Small molecules in feces of healthy adults by targeted negative-mode LC-MS/MS (1 to 172 of 516)

Stool was collected from adults who had a colonoscopy showing no colorectal disease and who had not recently taken antibiotics or probiotics. It served as the healthy reference in a study of colorectal adenoma and cancer. Metabolites were extracted with methanol and measured against a library of targeted transitions in negative ion mode, which favours acids, bile acids, fatty acids and acidic lipids.

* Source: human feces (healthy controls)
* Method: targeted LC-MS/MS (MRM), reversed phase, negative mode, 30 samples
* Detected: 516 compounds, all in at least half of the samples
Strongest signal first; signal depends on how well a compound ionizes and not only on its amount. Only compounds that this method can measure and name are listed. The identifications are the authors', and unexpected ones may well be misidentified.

Deoxycholic acid: found in 29 of 30; 3-Epideoxycholic acid; Ursodeoxycholic acid; Cyclamic acid; Hypoxanthine; 7-Ketolithocholic acid or Apocholic acid or 12-Ketolithocholic acid: found in 25 of 30; Xanthine; Noncholic acid or Cholic acid; gamma-Muricholic acid; Isolithocholic acid; Chenodeoxycholic acid: found in 29 of 30; Isoleucine; 3-(2-Hydroxyphenyl)propanoic acid; Glutamic acid; FA 18:1; 4-Acetoxyphenol; FA 18:0; Taurine; 16-Hydroxyhexadecanoic acid or 2-Hydroxypalmitic acid; FA 18:2; 2-Oxoadipic acid; FA 16:0; alpha-Muricholic acid; beta-Muricholic acid; Methanesulfonic acid; Indole-3-lactic acid; 2-(4-Hydroxyphenyl)propionic acid: found in 29 of 30; Ursocholic acid; 12,13-DiHOME.
LPE 14:0; 1-Methylxanthine; FA 10:0; Ethyl salicylate; Isethionic acid; 12-Hydroxystearic acid; Pyruvic acid; FA 20:1; Lithocholic acid 3-sulfate; Tetranor-12-HETE; Iminodiacetic acid; Allocholic acid or Lithocholic acid; 3-Oxodeoxycholic acid; N-Acetylglutamic acid; Inositol 1,3'-phosphate 1-phosphate; Succinic acid; Valeric acid; 3-Methylaspartic acid; FA 24:0; N-Methyl-D-aspartic acid; 4-Hydroxycyclohexylcarboxylic acid; FA 17:0; FA 15:0; Pantothenol; Methylsuccinic acid; Glycocholic acid; FA 22:2; Glutaric acid; Leucyl-Valine.
Ile-Val; Indole-3-carbinol; 3-(3-Hydroxyphenyl)propanoic acid; Azelaic acid; Dehydrolithocholic acid; Lactic acid; Pantothenic acid; FA 22:0; 3-Deoxyguanosine; Orotic acid; LNAPE 16:0/N-18:2; FA 14:0; Pseudouridine; Tyrosol; beta-Alanine; FA 16:1; Sarcosine; 2-Amino-6-oxime-hexanoic acid; 2-Phenylpropionic acid or Hydrocinnamic acid or 3-Methylphenylacetic acid; 9,12,13-TriHOME; Tricarballylic acid; FA 22:1; PC 14:0_18:1; 2-Hexyldecanoic acid; Ferulic acid; Xylono-1,4-lactone; Mannose 6-phosphate; FA 24:6; Dihydrodaidzein: found in 28 of 30.
9,10-DiHOME; Ala-Ala; 4-Aminobenzenesulfonic acid; FA 24:1; Indoleacetaldehyde; Purine; Indolepropionic acid; 7-Chlorotryptophan; 7-Ketodeoxycholic acid; LPE 16:1; Gulose or Allose or Talose; 2-Aminobenzenesulfonic acid; Quinoline-4-carboxylic acid; FA 26:0; FA 23:0; FA 20:4; FA 19:0; DHA; FA 22:4; Riboflavin; LPG 18:1; FA 20:0; 8,15-DiHETE; 2-Formamidobenzoic acid; 2-Hydroxy-4-methylvaleric acid; Glucose; Arachidonic acid; 4-Pyridoxic acid; Pyrroloquinoline quinone.
Terephthalic acid; 5-Fluoroindole-2-carboxylic acid; PG 16:0_18:1; 2-Hydroxyhexanoic acid; Mannose; N-Acetylglucosamine 1-phosphate; 4-Hydroxyphenylacetic acid or Mandelic acid; N-Acetyltyramine; 13-HODE; 3-Phenyllactic acid; 3-Amino-4-hydroxybenzoic acid; FA 20:2; 3-Amino-5-hydroxybenzoic acid; LNAPE 16:0/N-16:0; 3-Hydroxyphenylacetic acid; Ethylmalonic acid; Deoxyuridine; Guanine; Tropine; N-Acetylornithine; FA 17:1; Alanyl-Glutamic acid; N-Lactoyl-phenylalanine; Valyl-Valine; 6,7-Diketolithocholic acid; 2-Hydroxy-3-phenylpropionic acid; LPG 16:0; 9,10-Dihydroxystearic acid; Methacrylic acid.
2-Amino-4-oxovaleric acid; FA 19:1; 4-Hydroxybenzoic acid; Adenine; 3-(4-Hydroxyphenyl)propionic acid; Erythrose; Dimethylmalonic acid; Piperic acid; 2-Hydroxy-3-methylbutanoic acid; 2,3-Dihydroxybenzoic acid or 2,5-Dihydroxybenzoic acid or 3,5-Dihydroxybenzoic acid; Thr-Val; Phthalic acid; PG 16:0_16:0; Isodeoxycholic acid; FA 24:4; Isoleucyl-Alanine; 3-(Pyrazol-1-yl)-alanine; LPE O-18:2; FA 20:3; PE 18:2_16:0; Leucyl-Tyrosine; Isoleucyl-Tyrosine; FA 15:1; FA 22:5; Isoleucyl-Phenylalanine; Glycyl-Proline; Pyrimidine-2-carboxylic acid.

Microbially modified bile acids lead the ranking by signal: deoxycholic acid, its 3-epimer and ursodeoxycholic acid, with isolithocholic acid and the primary bile acid chenodeoxycholic acid further down. The purine breakdown products hypoxanthine and xanthine also rank highly. Cyclamic acid, an artificial sweetener, and soy isoflavone derivatives show that diet shapes what is found in stool.